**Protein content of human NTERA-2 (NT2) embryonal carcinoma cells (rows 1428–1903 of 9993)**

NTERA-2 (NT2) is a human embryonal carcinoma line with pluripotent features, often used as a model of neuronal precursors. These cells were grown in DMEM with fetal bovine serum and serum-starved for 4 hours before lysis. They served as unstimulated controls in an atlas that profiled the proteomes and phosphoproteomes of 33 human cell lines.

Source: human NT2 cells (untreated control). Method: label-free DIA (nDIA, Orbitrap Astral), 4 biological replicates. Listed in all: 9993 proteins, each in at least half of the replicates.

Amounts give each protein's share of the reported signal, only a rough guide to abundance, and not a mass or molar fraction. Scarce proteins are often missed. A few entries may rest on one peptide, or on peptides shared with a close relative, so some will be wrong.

gene,name,amount (ppm),found in
CEBPZ,CCAAT/enhancer-binding protein zeta,110,4/4
PPP3CB,Serine/threonine-protein phosphatase 2B catalytic subunit beta isoform,110,4/4
GNPNAT1,Glucosamine 6-phosphate N-acetyltransferase,110,4/4
CLDN6,Claudin-6,110,4/4
KPNA5,Importin subunit alpha-6,110,4/4
YES1,Tyrosine-protein kinase Yes,110,4/4
COPS2,COP9 signalosome complex subunit 2,110,4/4
HNRNPUL2,Heterogeneous nuclear ribonucleoprotein U-like protein 2,110,4/4
RRP9,U3 small nucleolar RNA-interacting protein 2,110,4/4
MESD,LRP chaperone MESD,110,4/4
IMP3,U3 small nucleolar ribonucleoprotein protein IMP3,110,4/4
NUP155,Nuclear pore complex protein Nup155,110,4/4
CHLSN,Protein cholesin,110,4/4
RRP1B,Ribosomal RNA processing protein 1 homolog B,110,4/4
TMOD3,Tropomodulin-3,110,4/4
NIPSNAP1,Protein NipSnap homolog 1,110,4/4
POR,NADPH--cytochrome P450 reductase,110,4/4
RPF2,Ribosome production factor 2 homolog,110,4/4
DENR,Density-regulated protein,110,4/4
SF3B6,Splicing factor 3B subunit 6,110,4/4
MPST,3-mercaptopyruvate sulfurtransferase,110,4/4
PTPN11,Tyrosine-protein phosphatase non-receptor type 11,110,4/4
OSBPL9,Oxysterol-binding protein-related protein 9,110,4/4
CDK2,Cyclin-dependent kinase 2,100,4/4
YTHDF2,YTH domain-containing family protein 2,100,4/4
HEXB,Beta-hexosaminidase subunit beta,100,4/4
TBL1XR1,F-box-like/WD repeat-containing protein TBL1XR1,100,4/4
SNRPB2,U2 small nuclear ribonucleoprotein B'',100,4/4
ATP1A2,Sodium/potassium-transporting ATPase subunit alpha-2,100,4/4
NLRP2,"NACHT, LRR and PYD domains-containing protein 2",100,4/4
PLD3,5'-3' exonuclease PLD3,100,4/4
RRP15,RRP15-like protein,100,4/4
AK4,"Adenylate kinase 4, mitochondrial",100,4/4
NCSTN,Nicastrin,100,4/4
MYO1B,Unconventional myosin-Ib,100,4/4
SORD,Sorbitol dehydrogenase,100,4/4
CMPK1,UMP-CMP kinase,100,4/4
ANXA7,Annexin A7,100,4/4
CYP51A1,Lanosterol 14-alpha demethylase,100,4/4
OCIAD1,OCIA domain-containing protein 1,100,4/4
ATP5F1E/ATP5F1EP2,"ATP synthase F(1) complex subunit epsilon, mitochondrial",100,4/4
GNAS,Guanine nucleotide-binding protein G(s) subunit alpha isoforms XLas,100,4/4
RAB3B,Ras-related protein Rab-3B,100,4/4
SSR1,Translocon-associated protein subunit alpha,100,4/4
ADPRS,ADP-ribosylhydrolase ARH3,100,4/4
NAA15,"N-alpha-acetyltransferase 15, NatA auxiliary subunit",100,4/4
YTHDF3,YTH domain-containing family protein 3,100,4/4
UFD1,Ubiquitin recognition factor in ER-associated degradation protein 1,100,4/4
WDR18,WD repeat-containing protein 18,100,4/4
DNAJA3,"DnaJ homolog subfamily A member 3, mitochondrial",100,4/4
PPP1CB,Serine/threonine-protein phosphatase PP1-beta catalytic subunit,100,4/4
POLR2H,"DNA-directed RNA polymerases I, II, and III subunit RPABC3",100,4/4
ARL2,ADP-ribosylation factor-like protein 2,100,4/4
MOGS,Mannosyl-oligosaccharide glucosidase,100,4/4
ARFIP1,Arfaptin-1,100,4/4
DCTN2,Dynactin subunit 2,100,4/4
CBR1,Carbonyl reductase [NADPH] 1,100,4/4
MTPN,Myotrophin,100,4/4
UQCRB,Cytochrome b-c1 complex subunit 7,100,4/4
UBE2V2,Ubiquitin-conjugating enzyme E2 variant 2,100,4/4
ELP3,Elongator complex protein 3,100,4/4
DFFA,DNA fragmentation factor subunit alpha,100,4/4
SEPTIN10,Septin-10,100,4/4
XPO7,Exportin-7,100,4/4
CD63,CD63 antigen,100,4/4
PPID,Peptidyl-prolyl cis-trans isomerase D,100,4/4
PITPNB,Phosphatidylinositol transfer protein beta isoform,100,4/4
NAPA,Alpha-soluble NSF attachment protein,100,4/4
TRIP13,Pachytene checkpoint protein 2 homolog,100,4/4
LAMTOR5,Ragulator complex protein LAMTOR5,100,4/4
MRPL45,Large ribosomal subunit protein mL45,100,4/4
UBFD1,Ubiquitin domain-containing protein UBFD1,100,4/4
BOLA2,BolA-like protein 2,100,4/4
RBM4,RNA-binding protein 4,100,4/4
RBPMS2,RNA-binding protein with multiple splicing 2,100,4/4
HSBP1,Heat shock factor-binding protein 1,100,4/4
PAPSS1,Bifunctional 3'-phosphoadenosine 5'-phosphosulfate synthase 1,100,4/4
GALNT2,Polypeptide N-acetylgalactosaminyltransferase 2,100,4/4
POU3F2,"POU domain, class 3, transcription factor 2",100,4/4
DHCR7,7-dehydrocholesterol reductase,100,4/4
PALS2,Protein PALS2,99,4/4
TLN2,Talin-2,99,4/4
DBNL,Drebrin-like protein,99,4/4
ATP6V0D1,V-type proton ATPase subunit d 1,99,4/4
CTSA,Lysosomal protective protein,99,4/4
HEBP1,Heme-binding protein 1,99,4/4
NSUN2,RNA cytosine C(5)-methyltransferase NSUN2,99,4/4
CLASP1,CLIP-associating protein 1,99,4/4
NCKAP1,Nck-associated protein 1,99,4/4
NFU1,"NFU1 iron-sulfur cluster scaffold homolog, mitochondrial",99,4/4
TES,Testin,99,4/4
EPDR1,Mammalian ependymin-related protein 1,99,4/4
C11orf98,Uncharacterized protein C11orf98,99,4/4
PDCD11,Protein RRP5 homolog,99,4/4
MRPL11,Large ribosomal subunit protein uL11m,99,4/4
HLA-B,"HLA class I histocompatibility antigen, B alpha chain",99,4/4
CASP3,Caspase-3,99,4/4
GLG1,Golgi apparatus protein 1,98,4/4
RSU1,Ras suppressor protein 1,98,4/4
UGGT1,UDP-glucose:glycoprotein glucosyltransferase 1,98,4/4
TTC1,Tetratricopeptide repeat protein 1,98,4/4
CSRP2,Cysteine and glycine-rich protein 2,98,4/4
ECHS1,"Enoyl-CoA hydratase, mitochondrial",98,4/4
IARS2,"Isoleucine--tRNA ligase, mitochondrial",98,4/4
AP2S1,AP-2 complex subunit sigma,98,4/4
PYM1,Partner of Y14 and mago,98,4/4
IK,Protein Red,98,4/4
POU5F1,"POU domain, class 5, transcription factor 1",98,4/4
RPL7L1,Ribosomal protein uL30-like,98,4/4
CARM1,Histone-arginine methyltransferase CARM1,98,4/4
SCFD1,Sec1 family domain-containing protein 1,98,4/4
PHF5A,PHD finger-like domain-containing protein 5A,98,4/4
TRA2A,Transformer-2 protein homolog alpha,97,4/4
OSTC,Oligosaccharyltransferase complex subunit OSTC,97,4/4
GNPDA1,Glucosamine-6-phosphate deaminase 1,97,4/4
PYCARD,Apoptosis-associated speck-like protein containing a CARD,97,4/4
MTCH1,Mitochondrial carrier homolog 1,97,4/4
RANBP2,E3 SUMO-protein ligase RanBP2,97,4/4
EDC4,Enhancer of mRNA-decapping protein 4,97,4/4
CRK,Adapter molecule crk,97,4/4
NCLN,BOS complex subunit NCLN,97,4/4
NIPSNAP2,Protein NipSnap homolog 2,97,4/4
LIMA1,LIM domain and actin-binding protein 1,97,4/4
CLNS1A,Methylosome subunit pICln,97,4/4
NDUFS1,"NADH-ubiquinone oxidoreductase 75 kDa subunit, mitochondrial",97,4/4
RTF1,RNA polymerase-associated protein RTF1 homolog,96,4/4
DAP3,Small ribosomal subunit protein mS29,96,4/4
GRSF1,G-rich sequence factor 1,96,4/4
TNPO3,Transportin-3,96,4/4
ENOPH1,Enolase-phosphatase E1,96,4/4
PMVK,Phosphomevalonate kinase,96,4/4
RAB8B,Ras-related protein Rab-8B,96,4/4
RPA2,Replication protein A 32 kDa subunit,96,4/4
BAZ1B,Tyrosine-protein kinase BAZ1B,96,4/4
PSMD10,26S proteasome non-ATPase regulatory subunit 10,95,4/4
NDUFA13,NADH dehydrogenase [ubiquinone] 1 alpha subcomplex subunit 13,95,4/4
TRIR,Telomerase RNA component interacting RNase,95,4/4
DNPEP,Aspartyl aminopeptidase,95,4/4
AASDHPPT,L-aminoadipate-semialdehyde dehydrogenase-phosphopantetheinyl transferase,95,4/4
RALA,Ras-related protein Ral-A,95,4/4
DIAPH1,Protein diaphanous homolog 1,95,4/4
UBTF,Nucleolar transcription factor 1,95,4/4
NCAPD2,Condensin complex subunit 1,95,4/4
FDXR,"NADPH:adrenodoxin oxidoreductase, mitochondrial",95,4/4
TP53BP1,TP53-binding protein 1,95,4/4
POLR2J2,DNA-directed RNA polymerase II subunit RPB11-b1,94,4/4
CDK9,Cyclin-dependent kinase 9,94,4/4
VRK1,Serine/threonine-protein kinase VRK1,94,4/4
PAAF1,Proteasomal ATPase-associated factor 1,94,4/4
FABP3,"Fatty acid-binding protein, heart",94,4/4
PPP1R7,Protein phosphatase 1 regulatory subunit 7,94,4/4
MYG1,MYG1 exonuclease,94,4/4
VKORC1L1,Vitamin K epoxide reductase complex subunit 1-like protein 1,94,4/4
FKBP8,Peptidyl-prolyl cis-trans isomerase FKBP8,94,4/4
PPIL3,Peptidyl-prolyl cis-trans isomerase-like 3,94,4/4
CDC123,Translation initiation factor eIF2 assembly protein,94,4/4
UBE2T,Ubiquitin-conjugating enzyme E2 T,94,4/4
TUBG1,Tubulin gamma-1 chain,94,4/4
FANCI,Fanconi anemia group I protein,94,4/4
RBM17,Splicing factor 45,93,4/4
ABHD10,"Palmitoyl-protein thioesterase ABHD10, mitochondrial",93,4/4
H3C15,Histone H3.2,93,4/4
KRR1,KRR1 small subunit processome component homolog,93,4/4
SCD,Stearoyl-CoA desaturase,93,4/4
RAB3GAP2,Rab3 GTPase-activating protein non-catalytic subunit,93,4/4
IDH3A,"Isocitrate dehydrogenase [NAD] subunit alpha, mitochondrial",93,4/4
MRPS16,Small ribosomal subunit protein bS16m,93,4/4
EXOSC4,Exosome complex component RRP41,93,4/4
MMAB,Corrinoid adenosyltransferase MMAB,93,4/4
CYRIB,CYFIP-related Rac1 interactor B,93,4/4
TMED2,Transmembrane emp24 domain-containing protein 2,93,4/4
NUP214,Nuclear pore complex protein Nup214,93,4/4
GGH,Gamma-glutamyl hydrolase,93,4/4
SNX2,Sorting nexin-2,93,4/4
CERS2,Ceramide synthase 2,92,4/4
GNB1,Guanine nucleotide-binding protein G(I)/G(S)/G(T) subunit beta-1,92,4/4
CCDC47,PAT complex subunit CCDC47,92,4/4
NOP53,Ribosome biogenesis protein NOP53,92,4/4
SAMM50,Sorting and assembly machinery component 50 homolog,92,4/4
ALDH3A2,Aldehyde dehydrogenase family 3 member A2,92,4/4
TYMS,Thymidylate synthase,92,4/4
TPP1,Tripeptidyl-peptidase 1,92,4/4
RBM10,RNA-binding protein 10,92,4/4
TBCB,Tubulin-folding cofactor B,92,4/4
METAP2,Methionine aminopeptidase 2,92,4/4
NDRG3,Protein NDRG3,92,4/4
DHX30,ATP-dependent RNA helicase DHX30,92,4/4
PRIM1,DNA primase small subunit,92,4/4
NOP16,Nucleolar protein 16,92,4/4
ARMT1,Damage-control phosphatase ARMT1,92,4/4
PRPF3,U4/U6 small nuclear ribonucleoprotein Prp3,91,4/4
PRKACB,cAMP-dependent protein kinase catalytic subunit beta,91,4/4
TMED7,Transmembrane emp24 domain-containing protein 7,91,4/4
MAP1B,Microtubule-associated protein 1B,91,4/4
NT5DC2,5'-nucleotidase domain-containing protein 2,91,4/4
GAA,Lysosomal alpha-glucosidase,91,4/4
RBM28,RNA-binding protein 28,91,4/4
NDUFV2,"NADH dehydrogenase [ubiquinone] flavoprotein 2, mitochondrial",91,4/4
PPP3CA,Protein phosphatase 3 catalytic subunit alpha,91,4/4
DRAP1,Dr1-associated corepressor,91,4/4
PPA2,"Inorganic pyrophosphatase 2, mitochondrial",91,4/4
RBM42,RNA-binding protein 42,91,4/4
PTRHD1,Putative peptidyl-tRNA hydrolase PTRHD1,91,4/4
KIF2C,Kinesin-like protein KIF2C,91,4/4
PGP,Glycerol-3-phosphate phosphatase,90,4/4
RPRD1B,Regulation of nuclear pre-mRNA domain-containing protein 1B,90,4/4
POLR2B,DNA-directed RNA polymerase II subunit RPB2,90,4/4
APOE,Apolipoprotein E,90,4/4
MIX23,Protein MIX23,90,4/4
CXADR,Coxsackievirus and adenovirus receptor,90,4/4
TBRG4,FAST kinase domain-containing protein 4,90,4/4
SCAMP3,Secretory carrier-associated membrane protein 3,90,4/4
CHAF1B,Chromatin assembly factor 1 subunit B,90,4/4
EIF4G3,Eukaryotic translation initiation factor 4 gamma 3,90,4/4
PIN1,Peptidyl-prolyl cis-trans isomerase NIMA-interacting 1,90,4/4
SAFB,Scaffold attachment factor B1,90,4/4
DYNC1LI2,Cytoplasmic dynein 1 light intermediate chain 2,90,4/4
CSK,Tyrosine-protein kinase CSK,90,4/4
NDUFS3,"NADH dehydrogenase [ubiquinone] iron-sulfur protein 3, mitochondrial",90,4/4
COX7A2,"Cytochrome c oxidase subunit 7A2, mitochondrial",90,4/4
EMC1,ER membrane protein complex subunit 1,89,4/4
CCDC124,Coiled-coil domain-containing protein 124,89,4/4
COMMD4,COMM domain-containing protein 4,89,4/4
NCDN,Neurochondrin,89,4/4
CHTOP,Chromatin target of PRMT1 protein,89,4/4
NSA2,Ribosome biogenesis protein NSA2 homolog,89,4/4
CHERP,Calcium homeostasis endoplasmic reticulum protein,89,4/4
BPNT2,"Golgi-resident adenosine 3',5'-bisphosphate 3'-phosphatase",89,4/4
ISOC1,Isochorismatase domain-containing protein 1,89,4/4
SOD2,"Superoxide dismutase [Mn], mitochondrial",89,4/4
SEC61A2,Protein transport protein Sec61 subunit alpha isoform 2,89,4/4
PRRC2A,Protein PRRC2A,89,4/4
COPS3,COP9 signalosome complex subunit 3,89,4/4
MRPL21,Large ribosomal subunit protein bL21m,89,4/4
EIF2B3,Translation initiation factor eIF2B subunit gamma,88,4/4
RPRD1A,Regulation of nuclear pre-mRNA domain-containing protein 1A,88,4/4
SEC24D,Protein transport protein Sec24D,88,4/4
GLRX5,"Glutaredoxin-related protein 5, mitochondrial",88,4/4
MRPL46,Large ribosomal subunit protein mL46,88,4/4
TTC4,Tetratricopeptide repeat protein 4,88,4/4
MORF4L2,Mortality factor 4-like protein 2,88,4/4
AAMP,Angio-associated migratory cell protein,88,4/4
TOMM7,Mitochondrial import receptor subunit TOM7 homolog,88,4/4
TXLNG,Gamma-taxilin,88,4/4
MAGED2,Melanoma-associated antigen D2,88,4/4
RBPMS,RNA-binding protein with multiple splicing,88,4/4
DCTN4,Dynactin subunit 4,88,4/4
DCTPP1,dCTP pyrophosphatase 1,88,4/4
DDX10,Probable ATP-dependent RNA helicase DDX10,88,4/4
DDAH1,"N(G),N(G)-dimethylarginine dimethylaminohydrolase 1",87,4/4
AFG3L2,Mitochondrial inner membrane m-AAA protease component AFG3L2,87,4/4
TOMM70,Mitochondrial import receptor subunit TOM70,87,4/4
ZNF326,DBIRD complex subunit ZNF326,87,4/4
SNRPC,U1 small nuclear ribonucleoprotein C,87,4/4
CPSF1,Cleavage and polyadenylation specificity factor subunit 1,87,4/4
SIGMAR1,Sigma non-opioid intracellular receptor 1,87,4/4
NCAPH,Condensin complex subunit 2,87,4/4
VAMP3,Vesicle-associated membrane protein 3,87,4/4
KCNMA1,Calcium-activated potassium channel subunit alpha-1,87,4/4
NACC1,Nucleus accumbens-associated protein 1,87,4/4
IST1,IST1 homolog,87,4/4
DHX36,ATP-dependent DNA/RNA helicase DHX36,87,4/4
ENY2,Transcription and mRNA export factor ENY2,87,4/4
UTP18,U3 small nucleolar RNA-associated protein 18 homolog,87,4/4
MYH14,Myosin-14,87,4/4
GTF2F1,General transcription factor IIF subunit 1,87,4/4
SDHA,"Succinate dehydrogenase [ubiquinone] flavoprotein subunit, mitochondrial",86,4/4
NMT2,Glycylpeptide N-tetradecanoyltransferase 2,86,4/4
DERA,Deoxyribose-phosphate aldolase,86,4/4
SF3B4,Splicing factor 3B subunit 4,86,4/4
GLYR1,Cytokine-like nuclear factor N-PAC,86,4/4
RRAS2,Ras-related protein R-Ras2,86,4/4
RPS29,Small ribosomal subunit protein uS14,86,4/4
ITPA,Inosine triphosphate pyrophosphatase,86,4/4
EXOSC3,Exosome complex component RRP40,86,4/4
TJP1,Tight junction protein 1,86,4/4
AP1M1,AP-1 complex subunit mu-1,86,4/4
PELP1,"Proline-, glutamic acid- and leucine-rich protein 1",86,4/4
AGPS,"Alkyldihydroxyacetonephosphate synthase, peroxisomal",86,4/4
YKT6,Synaptobrevin homolog YKT6,86,4/4
XPOT,Exportin-T,86,4/4
TCERG1,Transcription elongation regulator 1,86,4/4
KLC1,Kinesin light chain 1,86,4/4
AKAP12,A-kinase anchor protein 12,85,4/4
IMPA1,Inositol monophosphatase 1,85,4/4
PPP1R8,Nuclear inhibitor of protein phosphatase 1,85,4/4
CENPF,Centromere protein F,85,4/4
AGK,"Acylglycerol kinase, mitochondrial",85,4/4
RPL37A,Large ribosomal subunit protein eL43,85,4/4
ACAD9,"Complex I assembly factor ACAD9, mitochondrial",85,4/4
GTF2IRD2B,General transcription factor II-I repeat domain-containing protein 2B,85,4/4
GATAD2A,Transcriptional repressor p66-alpha,85,4/4
MRE11,Double-strand break repair protein MRE11,85,4/4
MRPL39,Large ribosomal subunit protein mL39,85,4/4
CCAR1,Cell division cycle and apoptosis regulator protein 1,85,4/4
GET4,Golgi to ER traffic protein 4 homolog,85,4/4
DTD1,D-aminoacyl-tRNA deacylase 1,85,4/4
FAM50A,Protein FAM50A,85,4/4
KPNA3,Importin subunit alpha-4,84,4/4
ATP6V0C,V-type proton ATPase 16 kDa proteolipid subunit c,84,4/4
ATP6V1F,V-type proton ATPase subunit F,84,4/4
MRPL43,Large ribosomal subunit protein mL43,84,4/4
P3H1,Prolyl 3-hydroxylase 1,84,4/4
HDHD5,Haloacid dehalogenase-like hydrolase domain-containing 5,84,4/4
CYB5R2,NADH-cytochrome b5 reductase 2,84,4/4
DDX56,Probable ATP-dependent RNA helicase DDX56,84,4/4
RAD50,DNA repair protein RAD50,84,4/4
CMBL,Carboxymethylenebutenolidase homolog,84,4/4
RAVER1,Ribonucleoprotein PTB-binding 1,84,4/4
PRMT8,Protein arginine N-methyltransferase 8,84,4/4
PUM3,Pumilio homolog 3,84,4/4
GAPVD1,GTPase-activating protein and VPS9 domain-containing protein 1,84,4/4
SMS,Spermine synthase,83,4/4
MTDH,Protein LYRIC,83,4/4
PMPCA,Mitochondrial-processing peptidase subunit alpha,83,4/4
TM9SF4,Transmembrane 9 superfamily member 4,83,4/4
NCAPG,Condensin complex subunit 3,83,4/4
LAMTOR1,Ragulator complex protein LAMTOR1,83,4/4
DCPS,m7GpppX diphosphatase,83,4/4
MRPS35,Small ribosomal subunit protein mS35,83,4/4
NUP62,Nuclear pore glycoprotein p62,83,4/4
SLC2A14,"Solute carrier family 2, facilitated glucose transporter member 14",83,4/4
ZMPSTE24,CAAX prenyl protease 1 homolog,83,4/4
BCAS2,Pre-mRNA-splicing factor SPF27,83,4/4
ZNRD2,Protein ZNRD2,83,4/4
PPIG,Peptidyl-prolyl cis-trans isomerase G,83,4/4
CAPN2,Calpain-2 catalytic subunit,83,4/4
PPP1R2B,Protein phosphatase inhibitor 2 family member B,83,4/4
PPP5C,Serine/threonine-protein phosphatase 5,83,4/4
WDR3,WD repeat-containing protein 3,83,4/4
RBX1,E3 ubiquitin-protein ligase RBX1,83,4/4
CTNNBL1,Beta-catenin-like protein 1,83,4/4
PPIL1,Peptidyl-prolyl cis-trans isomerase-like 1,82,4/4
RRP1,Ribosomal RNA processing protein 1 homolog A,82,4/4
CASK,Peripheral plasma membrane protein CASK,82,4/4
UTP14A,U3 small nucleolar RNA-associated protein 14 homolog A,82,4/4
NUP98,Nuclear pore complex protein Nup98-Nup96,82,4/4
POLD1,DNA polymerase delta catalytic subunit,82,4/4
MKKS,Alternative protein MKKS,82,4/4
TRIM25,E3 ubiquitin/ISG15 ligase TRIM25,82,4/4
PRPF31,U4/U6 small nuclear ribonucleoprotein Prp31,82,4/4
GMFB,Glia maturation factor beta,82,4/4
P4HA1,Prolyl 4-hydroxylase subunit alpha-1,82,4/4
CGN,Cingulin,82,4/4
CDH3,Cadherin-3,82,4/4
CUL4B,Cullin-4B,82,4/4
RHOT2,Mitochondrial Rho GTPase 2,82,4/4
PRXL2A,Peroxiredoxin-like 2A,82,4/4
PLAA,Phospholipase A-2-activating protein,81,4/4
WDR5,WD repeat-containing protein 5,81,4/4
PPM1B,Protein phosphatase 1B,81,4/4
PDXK,Pyridoxal kinase,81,4/4
BROX,BRO1 domain-containing protein BROX,81,4/4
TOMM5,Mitochondrial import receptor subunit TOM5 homolog,81,4/4
RBM34,RNA-binding protein 34,81,4/4
AP3S1,AP-3 complex subunit sigma-1,81,4/4
UTP15,U3 small nucleolar RNA-associated protein 15 homolog,81,4/4
TBC1D15,TBC1 domain family member 15,81,4/4
DNAJC10,DnaJ homolog subfamily C member 10,81,4/4
DDAH2,Putative hydrolase DDAH2,81,4/4
THUMPD1,THUMP domain-containing protein 1,81,4/4
NENF,Neudesin,81,4/4
NAA25,"N-alpha-acetyltransferase 25, NatB auxiliary subunit",81,4/4
ARFGEF1,Brefeldin A-inhibited guanine nucleotide-exchange protein 1,81,4/4
OPA1,"Dynamin-like GTPase OPA1, mitochondrial",81,4/4
NIF3L1,NIF3-like protein 1,81,4/4
TSR1,Pre-rRNA-processing protein TSR1 homolog,80,4/4
DDRGK1,DDRGK domain-containing protein 1,80,4/4
PUS1,Pseudouridylate synthase 1 homolog,80,4/4
ARID3B,AT-rich interactive domain-containing protein 3B,80,4/4
CD44,CD44 antigen,80,4/4
GLTP,Glycolipid transfer protein,80,4/4
CD2BP2,CD2 antigen cytoplasmic tail-binding protein 2,80,4/4
ALDH1A2,Retinal dehydrogenase 2,80,4/4
PRIM2,DNA primase large subunit,80,4/4
LARP4,La-related protein 4,80,4/4
IMP4,U3 small nucleolar ribonucleoprotein protein IMP4,80,4/4
RPL36A,Large ribosomal subunit protein eL42,80,4/4
TRIP6,Thyroid receptor-interacting protein 6,80,4/4
UNC45A,Protein unc-45 homolog A,80,4/4
LSM14A,Protein LSM14 homolog A,80,4/4
NELFB,Negative elongation factor B,80,4/4
UBE2C,Ubiquitin-conjugating enzyme E2 C,80,4/4
CLIC5,Chloride intracellular channel protein 5,80,4/4
HEBP2,Heme-binding protein 2,80,4/4
CNP,"2',3'-cyclic-nucleotide 3'-phosphodiesterase",80,4/4
AIDA,"Axin interactor, dorsalization-associated protein",80,4/4
MRPL48,Large ribosomal subunit protein mL48,80,4/4
CGGBP1,CGG triplet repeat-binding protein 1,80,4/4
GATD3,"Glutamine amidotransferase-like class 1 domain-containing protein 3, mitochondrial",80,4/4
ACO1,Cytoplasmic aconitate hydratase,80,4/4
FDFT1,Squalene synthase,80,4/4
NAPG,Gamma-soluble NSF attachment protein,80,4/4
PRKAR2A,cAMP-dependent protein kinase type II-alpha regulatory subunit,79,4/4
TMED4,Transmembrane emp24 domain-containing protein 4,79,4/4
UNC119B,Protein unc-119 homolog B,79,4/4
VTA1,Vacuolar protein sorting-associated protein VTA1 homolog,79,4/4
SYAP1,Synapse-associated protein 1,79,4/4
NUP160,Nuclear pore complex protein Nup160,79,4/4
WBP2,WW domain-binding protein 2,79,4/4
CTBP1,C-terminal-binding protein 1,79,4/4
MTA2,Metastasis-associated protein MTA2,79,4/4
MAP2K1,Dual specificity mitogen-activated protein kinase kinase 1,79,4/4
DCTN3,Dynactin subunit 3,79,4/4
AKR7A2,Aflatoxin B1 aldehyde reductase member 2,79,4/4
GNL2,Nucleolar GTP-binding protein 2,79,4/4
GLUL,Glutamine synthetase,78,4/4
CRTAP,Cartilage-associated protein,78,4/4
RIDA,2-iminobutanoate/2-iminopropanoate deaminase,78,4/4
SEC23A,Protein transport protein Sec23A,78,4/4
TRMT10C,tRNA methyltransferase 10 homolog C,78,4/4
GIGYF2,GRB10-interacting GYF protein 2,78,4/4
SNX6,Sorting nexin-6,78,4/4
ATPAF1,ATP synthase mitochondrial F1 complex assembly factor 1,78,4/4
DCUN1D5,DCN1-like protein 5,78,4/4
UBE2Q2,Ubiquitin-conjugating enzyme E2 Q2,78,4/4
SEC23IP,SEC23-interacting protein,78,4/4
EPS15L1,Epidermal growth factor receptor substrate 15-like 1,78,4/4
LOC102724159,Utp12 domain-containing protein,78,4/4
ISY1,Pre-mRNA-splicing factor ISY1 homolog,78,4/4
SPC24,Kinetochore protein Spc24,78,4/4
ELP1,Elongator complex protein 1,78,4/4
DDX54,ATP-dependent RNA helicase DDX54,78,4/4
GNG5,Guanine nucleotide-binding protein G(I)/G(S)/G(O) subunit gamma-5,78,4/4
PFDN4,Prefoldin subunit 4,77,4/4
SAP30BP,SAP30-binding protein,77,4/4
PRRC1,Protein PRRC1,77,4/4
MOV10,Helicase MOV-10,77,4/4
DNAAF5,Dynein axonemal assembly factor 5,77,4/4
ATP6V1B1,"V-type proton ATPase subunit B, kidney isoform",77,4/4
DNAJC19,Mitochondrial import inner membrane translocase subunit TIM14,77,4/4
DIMT1,Dimethyladenosine transferase,77,4/4
RABL6,Rab-like protein 6,77,4/4
PLOD1,"Procollagen-lysine,2-oxoglutarate 5-dioxygenase 1",77,4/4
NDUFA9,"NADH dehydrogenase [ubiquinone] 1 alpha subcomplex subunit 9, mitochondrial",77,4/4
MRFAP1,MORF4 family-associated protein 1,77,4/4
ARPC1A,Actin-related protein 2/3 complex subunit 1A,77,4/4
CAP2,Adenylyl cyclase-associated protein 2,77,4/4
KIF11,Kinesin-like protein KIF11,77,4/4
PCM1,Pericentriolar material 1 protein,77,4/4
PSAP,Prosaposin,77,4/4
DBR1,Lariat debranching enzyme,77,4/4
MRPL9,Large ribosomal subunit protein bL9m,77,4/4
NUDT3,Diphosphoinositol polyphosphate phosphohydrolase 1,77,4/4
POLR2G,DNA-directed RNA polymerase II subunit RPB7,76,4/4
ULK2,Serine/threonine-protein kinase ULK2,76,2/4
THOC2,THO complex subunit 2,76,4/4
NUP35,Nucleoporin NUP35,76,4/4
TRMT112,Multifunctional methyltransferase subunit TRM112-like protein,76,4/4
MAP2K2,Dual specificity mitogen-activated protein kinase kinase 2,76,4/4
METAP1,Methionine aminopeptidase 1,76,4/4
TMEM258,Dolichyl-diphosphooligosaccharide--protein glycosyltransferase subunit TMEM258,76,4/4
PPIE,Peptidyl-prolyl cis-trans isomerase E,76,4/4
HGS,Hepatocyte growth factor-regulated tyrosine kinase substrate,76,4/4
RAD51AP1,RAD51-associated protein 1,76,4/4
FLAD1,FAD synthase,76,4/4
STT3B,Dolichyl-diphosphooligosaccharide--protein glycosyltransferase subunit STT3B,76,4/4
NDUFA10,"NADH dehydrogenase [ubiquinone] 1 alpha subcomplex subunit 10, mitochondrial",76,4/4
SERPINB8,Serpin B8,76,4/4
NELFCD,Negative elongation factor C/D,76,4/4
NUDCD2,NudC domain-containing protein 2,76,4/4
FAM136A,Protein FAM136A,76,4/4
ATAD3B,ATPase family AAA domain-containing protein 3B,76,4/4
PSME2,Proteasome activator complex subunit 2,76,4/4
LAS1L,Ribosomal biogenesis protein LAS1L,76,4/4
RNF2,E3 ubiquitin-protein ligase RING2,76,4/4
COPS5,COP9 signalosome complex subunit 5,76,4/4
ACSL4,Long-chain-fatty-acid--CoA ligase 4,76,4/4
FAM98A,Protein FAM98A,76,4/4
UAP1L1,UDP-N-acetylhexosamine pyrophosphorylase-like protein 1,76,4/4
PRPSAP1,Phosphoribosyl pyrophosphate synthase-associated protein 1,75,4/4
PSMF1,Proteasome inhibitor PI31 subunit,75,4/4
MANSC4,MANSC domain-containing protein 4,75,4/4
THOP1,Thimet oligopeptidase,75,4/4
GNS,N-acetylglucosamine-6-sulfatase,75,4/4
LIN7A,Protein lin-7 homolog A,75,4/4